Title: RasGAP1 (GTPase-activating protein) in Drosophila melanogaster

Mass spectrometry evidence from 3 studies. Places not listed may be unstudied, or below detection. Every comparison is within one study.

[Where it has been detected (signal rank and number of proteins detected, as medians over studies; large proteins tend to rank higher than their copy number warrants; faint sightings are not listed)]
S2R+ cells [no. 2800 of 4200 (1 study)]

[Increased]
indirect flight muscles of adult Drosophila melanogaster; salm knockdown vs wild type: 2.1-fold (n=2)

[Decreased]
Drosophila S2R+ cells; Fl(2)d knockdown vs lacZ control knockdown: 2.5-fold (n=4)
Drosophila S2R+ cells; Virilizer knockdown vs lacZ control knockdown: 2.5-fold (n=4)

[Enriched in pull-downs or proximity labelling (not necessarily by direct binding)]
oligo-dT polyA+ RNA pull-downs from Drosophila S2 cells; UV crosslinked vs non-crosslinked: 4.9-fold (n=3)